Pseudomonas putida Chemotaxis protein CheA (PP_4988)

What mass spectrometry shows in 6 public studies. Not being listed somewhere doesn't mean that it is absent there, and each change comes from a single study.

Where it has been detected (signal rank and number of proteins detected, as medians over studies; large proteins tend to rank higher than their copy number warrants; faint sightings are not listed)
- cultured cells — no. 1500 of 2300 (4 studies, 1300 to 2100)

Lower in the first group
- p-coumarate added to D-alanine and L-malate vs D-alanine and L-malate alone, in engineered Pseudomonas putida KT2440 strain grown in M9 minimal medium: 2.6× (n=3)
- 24 h vs 8 h in deepwell plates, in Pseudomonas putida KT2440 engineered strain 2595: 3.2× (n=3)
- 48 h vs 8 h in deepwell plates, in Pseudomonas putida KT2440 engineered strain 2595: 3.7× (n=3)